Title: Intracellular metabolites in human BT-474 breast cancer cells after 1 µM rotenone versus vehicle

Rotenone is a classic inhibitor of mitochondrial complex I. Here BT-474 breast cancer cells received 1 µM rotenone or DMSO vehicle for 24 h, and polar intracellular metabolites were measured by targeted HILIC tandem mass spectrometry. The study compared this response with the metabolic effects of putative fatty acid synthase inhibitors.

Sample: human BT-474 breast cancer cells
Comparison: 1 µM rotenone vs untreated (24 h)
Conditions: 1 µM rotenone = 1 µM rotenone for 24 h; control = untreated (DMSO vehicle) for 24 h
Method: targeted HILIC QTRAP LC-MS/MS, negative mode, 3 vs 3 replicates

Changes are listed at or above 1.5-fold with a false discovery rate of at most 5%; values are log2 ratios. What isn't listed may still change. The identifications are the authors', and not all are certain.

Of 74 compounds tested, 17 were higher and 24 lower in “1 µM rotenone” than in “control”.

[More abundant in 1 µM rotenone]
4-Aminobenzoic acid: +3.1, 3/3 agree; Lactic acid: +2.4, 3/3 agree; Cystine: +2.4, 3/3 agree; Lysine: +2.1, 3/3 agree; Citrulline: +1.7, 3/3 agree; NADH: +1.1, 3/3 agree; Lauroyl-CoA: +1.1, 3/3 agree; Arginine: +1.1, 3/3 agree; Riboflavin: +1.0, 3/3 agree; Valine: +1.0, 3/3 agree; Propionic acid: +1.0, 3/3 agree; Folic acid: +1.0, 3/3 agree; Histidine: +0.8, 3/3 agree; Phenylalanine: +0.8, 3/3 agree; Tryptophan: +0.7, 3/3 agree; Leucine: +0.7, 3/3 agree; Isoleucine: +0.6, 3/3 agree.

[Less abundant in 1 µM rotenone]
Oxaloacetic acid: -6.2, 3/3 agree; Succinyl-CoA: -5.2, 3/3 agree; Succinic acid: -4.5, 3/3 agree; 2-Oxoglutaric acid: -3.9, 3/3 agree; Propionyl-CoA: -3.1, 3/3 agree; Malonyl-CoA: -2.5, 3/3 agree; Palmitoyl-CoA: -1.9, 3/3 agree; Fumaric acid: -1.4, 3/3 agree; Oleoyl-CoA: -1.4, 3/3 agree; GSSG: -1.3, 3/3 agree; Butyryl-CoA: -1.2, 3/3 agree; Malic acid: -1.2, 3/3 agree; Aspartic acid: -1.0, 3/3 agree; NAD+: -1.0, 3/3 agree; Pantothenic acid: -1.0, 3/3 agree; Glutamic acid: -0.9, 3/3 agree.
myo-Inositol: -0.8, 3/3 agree; Asparagine: -0.8, 3/3 agree; FAD: -0.8, 3/3 agree; Palmitoleoyl-CoA: -0.7, 3/3 agree; Uric acid: -0.7, 3/3 agree; Taurine: -0.7, 3/3 agree; Myristoyl-CoA: -0.6, 3/3 agree; Butyric acid: -0.6, 3/3 agree.

Oxaloacetate falls 76-fold and succinyl-CoA 37-fold, along with large drops in succinate and 2-oxoglutarate. Malonyl-CoA and long-chain acyl-CoAs such as palmitoyl-CoA decrease rather than accumulate. 4-Aminobenzoic acid, a medium component, rises 8.5-fold, and several essential amino acids rise modestly.